## Homo sapiens Growth hormone-regulated TBC protein 1 (GRTP1)

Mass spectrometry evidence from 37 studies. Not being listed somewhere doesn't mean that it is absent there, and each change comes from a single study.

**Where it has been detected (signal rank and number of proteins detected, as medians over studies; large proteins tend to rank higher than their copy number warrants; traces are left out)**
* SW1463 cells  #3400 of 8600 (1 study)
* HepG2 cells  #3400 of 7300 (3 studies, 2800 to 3500)
* LNCaP cells  #4200 of 8800 (1 study)
* hepatocytes  #3200 of 5200 (1 study)
* liver  #3600 of 6500 (4 studies, 3300 to 3800)
* colon goblet cells  #4200 of 6800 (1 study)
* jejunal enterocytes  #4100 of 6200 (1 study)
* colon organoids  #4300 of 6800 (1 study)
* MDA-MB-468 cells  #5000 of 8800 (2 studies, 4300 to 5700)
* sperm  #4400 of 6800 (2 studies, 3000 to 5900)
* NCI-H660 cells  #5300 of 9500 (1 study)
* patient-derived tumoroids  #4500 of 6600 (1 study)
* embryoid bodies  #5400 of 9500 (1 study)
* KYSE-270 cells  #5100 of 8300 (1 study)
* kidney tubulointerstitium  #4600 of 6800 (1 study)
* induced pluripotent stem cells  #5400 of 8700 (4 studies, 3900 to 6600)
* LS180 cells  #6200 of 11000 (1 study)
* HEK293 cells  #5800 of 9300 (2 studies, 4300 to 7200)
* 1321N1 cells  #7200 of 11000 (1 study)

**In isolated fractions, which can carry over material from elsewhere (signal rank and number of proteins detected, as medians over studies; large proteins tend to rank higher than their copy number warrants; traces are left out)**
* amniotic fluid, extracellular vesicles  #690 of 3400 (1 study)

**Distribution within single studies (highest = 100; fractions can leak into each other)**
* HCC70 cells 100, HCC1937 cells 90, MCF7 cells 67, SK-BR-3 cells 58, down to BT-549 cells 46

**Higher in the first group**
* human A431 epidermoid carcinoma cells; gefitinib (48 h) vs untreated, both with control siRNA: 1.3x (n=3)
* human A431 epidermoid carcinoma cells; gefitinib (48 h) vs untreated, both with BCL6 siRNA: 1.4x (n=3)
* differentiated epithelial cells of human colon organoids grown in vitro vs stem cells of human colon organoids grown in vitro; differentiated cells vs stem cells: 1.6x (n=3)
* human Ff-I01 iPSCs differentiated into hepatocyte-like cells in 2D culture; day 17 of differentiation vs day 0 iPSCs: 3.5x (n=2)
* human Ff-I01 iPSCs differentiated into hepatocyte-like cells in 2D culture; day 21 of differentiation vs day 0 iPSCs: 2.8x (n=3)
* human LNCaP prostate cancer cells vs human RWPE-1 benign prostate epithelial cells; LNCaP prostate cancer cells vs benign RWPE-1 cells, both in MEM: 1.8x (n=3)
* human MCF7 breast cancer cells; long-term estrogen-deprived (LTED) cells in their own estrogen-free medium vs parental cells in normal medium: 3.5x (n=3)
* human MCF7 breast cancer cells; long-term estrogen deprivation vs parental regular medium: 4.5x (n=3)
* human naive pluripotent stem cells differentiated in 2D culture toward trophectoderm; 2% DMSO vs N2B27 medium without DMSO: 1.9x

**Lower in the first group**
* extracellular vesicles isolated from human amniotic fluid; term vs second trimester gestation: 2x (n=6)
* human HCT-116 colon cancer cells; CB039 (24 h) vs DMSO: 2.1x (n=4)
* human HCT-116 colon cancer cells; CB093 (24 h) vs DMSO: 1.6x (n=4)
* human HCT116 cells with auxin-inducible degron-tagged UPF1; auxin-induced UPF1 depletion (24 h) vs DMSO: 1.9x (n=4)
* human iPSC-derived cells carrying doxycycline-inducible NGN2, cultured feeder-free; day 7 of neuronal induction vs undifferentiated iPSCs: quantified only in iPSC (n=3)
* human iPSC-derived cells carrying doxycycline-inducible NGN2, cultured feeder-free; day 14 of neuronal induction vs undifferentiated iPSCs: quantified only in iPSC (n=3)
* early-stage non-small cell lung cancer tumours; large cell neuroendocrine carcinoma vs adenocarcinoma: 1.6x (n=10)
* human PC3 prostate cancer cells vs human RWPE-1 benign prostate epithelial cells; PC3 prostate cancer cells vs benign RWPE-1 cells, both in MEM: quantified only in RWPE-1 MEM (n=3)
* patient-derived organoids from metastatic prostate cancer (line B110L); olaparib plus abiraterone vs olaparib alone (24 h): 2x (n=2)